Histone H2A type 2-A (H2ac18) in Rattus norvegicus

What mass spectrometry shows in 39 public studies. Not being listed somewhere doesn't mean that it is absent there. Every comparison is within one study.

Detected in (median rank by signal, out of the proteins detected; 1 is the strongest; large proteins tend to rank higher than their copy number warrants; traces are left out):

- spleen	no. 3 of 2600 (1 study)
- INS-1 cells	no. 18 of 5000 (1 study)
- atrial cardiomyocytes	no. 17 of 4400 (1 study)
- lung	no. 20 of 3900 (2 studies, 19 to 21)
- testis	no. 46 of 4200 (2 studies, 42 to 49)
- liver	no. 49 of 3300 (7 studies, 15 to 1600)
- blood	no. 40 of 1400 (1 study)
- medial amygdala	no. 78 of 4500 (1 study)
- heart ventricle	no. 61 of 2100 (1 study)
- skeletal muscle	no. 110 of 2600 (2 studies, 79 to 140)
- RCS cells	no. 150 of 3400 (1 study)
- heart	no. 120 of 2000 (5 studies, 63 to 1700)
- neocortex	no. 160 of 3300 (1 study)
- ovary	no. 140 of 2300 (1 study)
- gastrocnemius muscle	no. 59 of 400 (1 study)
- spinal dorsal horn	no. 130 of 1700 (1 study)
- kidney	no. 290 of 5100 (5 studies, 34 to 2200)
- PC12 cells	no. 260 of 1900 (1 study)
- cerebellum molecular layer	no. 430 of 5100 (1 study)
- bronchoalveolar lavage fluid	no. 210 of 1100 (1 study)
- INS-1E cells	no. 690 of 10000 (1 study)
- primary hepatocytes	no. 560 of 2200 (1 study)
- frontal cortex	no. 930 of 5800 (2 studies, 660 to 1200)
- plantaris muscle	no. 440 of 1100 (1 study)
- cerebellar white matter	no. 930 of 4900 (1 study)
- cortical neurons	no. 2000 of 4700 (1 study)

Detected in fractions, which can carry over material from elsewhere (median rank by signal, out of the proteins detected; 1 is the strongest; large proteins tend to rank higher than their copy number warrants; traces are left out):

- spermatids, manchette	no. 7 of 1700 (1 study)
- liver, microsomes	no. 53 of 5400 (1 study)
- primary hepatocytes, culture medium	no. 22 of 720 (1 study)
- PC12 cells, culture medium	no. 61 of 1900 (1 study)
- NR8383 cells, culture medium	no. 32 of 450 (1 study)
- BxPC-3 cells, extracellular vesicles (Homo sapiens with Rattus norvegicus)	no. 120 of 960 (1 study)
- INS-1E cells, nucleus	no. 500 of 9300 (1 study)
- INS-1E cells, cytoplasm	no. 820 of 6800 (1 study)
- INS-1E cells, membranes	no. 1100 of 9300 (1 study)
- hippocampus, synaptoneurosomes	no. 1100 of 3800 (1 study)

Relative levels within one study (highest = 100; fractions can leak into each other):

- spleen 100, heart 31, liver 21, kidney 19, down to brain 12
- lung 100, testis 43, kidney 40, skeletal muscle 31
- fractions of INS-1E cells: nucleus 100, cytoplasm 50, whole 42, membranes 23

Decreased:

- primary rat hepatocytes in culture; 2 µM tebufenpyrad (24 h) vs DMSO solvent control: 1.7x (n=3)
- rat RCS chondrosarcoma cells; Torin1 vs untreated, Tex264 knockout: 2.3x (n=4)

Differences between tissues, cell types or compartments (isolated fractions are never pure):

- Rattus norvegicus; C6 glioma cells vs astrocytes: 2.5x higher (n=11)
- femoral bone tissue of rats; defect callus with scaffold vs contralateral bone, non-diabetic rats, 21 days: 2.3x lower (n=4)
- Rattus norvegicus INS-1E cells; membrane fraction vs total lysate: 2.2x lower (n=3)
- Rattus norvegicus INS-1E cells; nucleus vs total lysate: 2.2x higher (n=3)
- Rattus norvegicus; lung vs kidney: 2.3x higher (n=4)